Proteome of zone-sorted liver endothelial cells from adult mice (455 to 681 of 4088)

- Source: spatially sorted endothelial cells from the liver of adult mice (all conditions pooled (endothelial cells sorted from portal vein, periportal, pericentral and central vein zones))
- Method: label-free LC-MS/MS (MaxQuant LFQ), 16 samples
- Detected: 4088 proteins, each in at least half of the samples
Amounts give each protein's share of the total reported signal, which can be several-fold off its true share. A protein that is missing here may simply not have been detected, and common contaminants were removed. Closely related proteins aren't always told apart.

- Lrrc59 — 0.041%
- Erp44 — 0.041%
- Dhx15 — 0.041%
- Plxnc1 — 0.041%
- Rab11b/Rab11a — 0.041%
- Hcfc1 — 0.041%
- Rpl6 — 0.041%
- Rps7 — 0.041%
- Eef1d — 0.041%
- Idh2 — 0.041%
- Ywhah — 0.041%
- H1-0 — 0.04%
- Mapk1 — 0.04%
- Il16 — 0.04%
- Smc3 — 0.04%
- Got1 — 0.04%
- Cat — 0.04%
- Capns1 — 0.04%
- Nucb1 — 0.039%
- Nampt — 0.039%
- Pgd — 0.039%
- Mug1 — 0.039%
- Kank3 — 0.039%
- Tnpo1 — 0.039%
- Uba2 — 0.039%
- Ddx17 — 0.039%
- Il6st — 0.039%
- Slc25a3 — 0.039%
- Actn1 — 0.039%
- Hnrnpab — 0.038%
- Gvin1 — 0.038%
- Phb2 — 0.038%
- Rbbp9 — 0.038%
- Adh5 — 0.038%
- Clip1 — 0.038%
- Mgll — 0.038%
- Arpc4 — 0.038%
- Galns — 0.038%
- Ppp2ca — 0.037%
- Lims1 — 0.037%
- Sec23b — 0.037%
- Jup — 0.037%
- Esd — 0.037%
- Pdlim5 — 0.037%
- Mapre1 — 0.037%
- Ipo5 — 0.037%
- Pcbp2 — 0.037%
- Uqcrc2 — 0.037%
- Arpc2 — 0.037%
- Ywhaq — 0.037%
- Uba7 — 0.036%
- Gna11 — 0.036%
- Ddx1 — 0.036%
- Dnpep — 0.036%
- Pura — 0.036%
- Pitpna — 0.036%
- Ktn1 — 0.036%
- Pald1 — 0.036%
- Mybbp1a — 0.036%
- Elavl1 — 0.036%
- Rab2a — 0.036%
- Cd2ap — 0.036%
- Icam1 — 0.036%
- Upf1 — 0.036%
- Rsu1 — 0.036%
- Ctsa — 0.035%
- Tnks1bp1 — 0.035%
- Fcho2 — 0.035%
- Ptbp3 — 0.035%
- Vamp3 — 0.035%
- Dock6 — 0.035%
- Aldh6a1 — 0.035%
- Acly — 0.035%
- Man2b1 — 0.035%
- Cyp2d22 — 0.035%
- Gusb — 0.035%
- Twf1 — 0.035%
- Ppib — 0.034%
- Dync1li1 — 0.034%
- Phb1 — 0.034%
- Arhgef15 — 0.034%
- Eml1 — 0.034%
- Srsf3 — 0.034%
- Sipa1 — 0.034%
- Flt4 — 0.034%
- Vdac3 — 0.034%
- Ilf3 — 0.034%
- Nme2 — 0.034%
- Hnrnpr — 0.034%
- Tufm — 0.034%
- Sec23a — 0.034%
- Dnajc3 — 0.033%
- Rpl13 — 0.033%
- Abat — 0.033%
- Arap3 — 0.033%
- Gbp7 — 0.033%
- Cnn3 — 0.033%
- Anxa6 — 0.033%
- Cds2 — 0.033%
- Chd4 — 0.033%
- Adgrf5 — 0.033%
- St13 — 0.033%
- Rars1 — 0.032%
- Crk — 0.032%
- Rbbp4 — 0.032%
- Slc44a2 — 0.032%
- Npm1 — 0.032%
- Gart — 0.032%
- Eif3b — 0.032%
- Mtarc2 — 0.032%
- Blvrb — 0.032%
- Acap2 — 0.032%
- Hspg2 — 0.032%
- Calu — 0.032%
- Etfa — 0.032%
- Pds5a — 0.032%
- Sars1 — 0.032%
- Sf3a1 — 0.031%
- Ldhb — 0.031%
- Camk2d — 0.031%
- Plxnd1 — 0.031%
- Ddost — 0.031%
- Dnm1l — 0.031%
- Plpp3 — 0.031%
- Dync1i2 — 0.031%
- Rps5 — 0.031%
- Dpp7 — 0.031%
- Psmc5 — 0.031%
- Capza1 — 0.031%
- Ppm1f — 0.031%
- Eif4g1 — 0.031%
- Ccar2 — 0.031%
- Ranbp2 — 0.031%
- Rnh1 — 0.031%
- Gnas — 0.031%
- Lman1 — 0.03%
- Hmgb2 — 0.03%
- Lonp1 — 0.03%
- Stat3 — 0.03%
- Lgals1 — 0.03%
- Uso1 — 0.03%
- Fh — 0.03%
- Smarcc2 — 0.03%
- Hnrnpul1 — 0.03%
- Gba1 — 0.03%
- Psmc2 — 0.03%
- Ralb — 0.03%
- Coro2b — 0.03%
- Rcc2 — 0.03%
- Lyn — 0.03%
- Lima1 — 0.03%
- Pdia5 — 0.029%
- Gpd2 — 0.029%
- Hnrnpll — 0.029%
- Fhod1 — 0.029%
- Nedd4 — 0.029%
- Slfn5 — 0.029%
- Slc9a9 — 0.029%
- Pafah1b1 — 0.029%
- Gstm1 — 0.029%
- Srrt — 0.029%
- Ruvbl1 — 0.029%
- Hsd17b10 — 0.029%
- Itga9 — 0.029%
- Npepps — 0.029%
- Aldh3a2 — 0.028%
- Sec24c — 0.028%
- Ppp1r7 — 0.028%
- Rps23 — 0.028%
- Iigp1 — 0.028%
- Dlat — 0.028%
- Tap2 — 0.028%
- Niban2 — 0.028%
- Fgd5 — 0.028%
- Plcb3 — 0.028%
- Psmd3 — 0.028%
- Tapbp — 0.028%
- Psmd11 — 0.028%
- Fubp1 — 0.028%
- Tpp2 — 0.028%
- Gspt1 — 0.028%
- Iars2 — 0.028%
- H3c2 — 0.028%
- Ccdc22 — 0.028%
- Ddx21 — 0.028%
- Ptprb — 0.027%
- Psma1 — 0.027%
- Peak1 — 0.027%
- Parva — 0.027%
- Psmc4 — 0.027%
- Rcn1 — 0.027%
- Appl2 — 0.027%
- Vps35l — 0.027%
- H1-3 — 0.027%
- Clta — 0.027%
- Rpl14 — 0.027%
- Gsr — 0.027%
- Ehd4 — 0.027%
- Fth1 — 0.027%
- Prdx5 — 0.027%
- Rnaset2b/Rnaset2a — 0.027%
- Pi4ka — 0.027%
- Rab3il1 — 0.027%
- Nans — 0.027%
- Glod4 — 0.026%
- Nes — 0.026%
- Gnpda1 — 0.026%
- Psmc1 — 0.026%
- Ilf2 — 0.026%
- Por — 0.026%
- Ptpn12 — 0.026%
- Oit3 — 0.026%
- Pds5b — 0.026%
- Psme2 — 0.026%
- Eif3c — 0.026%
- Exoc8 — 0.026%
- Sf3a3 — 0.026%
- Sart3 — 0.026%
- H1-5 — 0.026%
- Prdx6 — 0.026%
- Psmc6 — 0.026%
- Parp1 — 0.026%
- Ces2e — 0.026%
- Cald1 — 0.026%
- Psma7 — 0.026%
- Dpp3 — 0.026%
- Tor1aip1 — 0.026%